LOC123181082 (Malate dehydrogenase) in Triticum aestivum

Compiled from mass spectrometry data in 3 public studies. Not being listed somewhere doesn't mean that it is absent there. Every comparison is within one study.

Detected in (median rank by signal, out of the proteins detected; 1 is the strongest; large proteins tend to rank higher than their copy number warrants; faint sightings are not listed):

- root [rank 15 of 6100 (1 study)]
- wheat flour [rank 110 of 1900 (1 study)]
- sourdough bread (microbial community with Triticum aestivum) [rank 110 of 1800 (1 study)]
- sourdough (microbial community with Triticum aestivum) [rank 140 of 2500 (1 study)]
- yeast bread (Triticum aestivum with Saccharomyces cerevisiae) [rank 120 of 1400 (1 study)]

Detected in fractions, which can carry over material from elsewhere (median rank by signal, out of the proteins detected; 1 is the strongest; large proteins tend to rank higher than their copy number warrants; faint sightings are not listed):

- grain flour, albumin/globulin extract [rank 120 of 530 (1 study)]